# TG 47:3

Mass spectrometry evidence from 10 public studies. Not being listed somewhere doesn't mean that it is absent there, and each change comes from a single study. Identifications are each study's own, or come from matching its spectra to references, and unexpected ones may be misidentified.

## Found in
  liver (Mus musculus): 3 studies
  subcutaneous adipose tissue (Homo sapiens): 1 study
  visceral adipose tissue (Homo sapiens): 1 study
  aortic valve (Homo sapiens): 1 study
  ear skin (Mus musculus): 1 study
  heart (Mus musculus): 1 study
  inguinal adipose tissue (Mus musculus): 1 study
  perigonadal adipose tissue (Mus musculus): 1 study
  kidney (Rattus norvegicus): 1 study
  blood plasma (Rattus norvegicus): 1 study

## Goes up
  after meal vs before meal, high-fat diet — blood plasma of rats fed a high-fat diet — 1.8x (n=10)
  maternal high-fat diet vs maternal control diet, offspring on control diet — liver of adult male C57BL/6 mice — 6.7x (n=5)

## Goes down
  high-fat diet vs low-fat control diet, before meal — blood plasma of rats fed a high-fat diet vs blood plasma of rats fed a low-fat control diet — 2.6x (n=10)
  high-fat diet vs low-fat control diet, after meal — blood plasma of rats fed a high-fat diet vs blood plasma of rats fed a low-fat control diet — 1.7x (n=10)
  Spade vs wild type at 10 weeks — ear skin of mice at 10 weeks of age — 4.1x (n=3)
  macrophage Hif1a knockout vs wild type, maternal high-fat diet and control diet for offspring — liver of adult male C57BL/6 mice — 8.2x (n=5)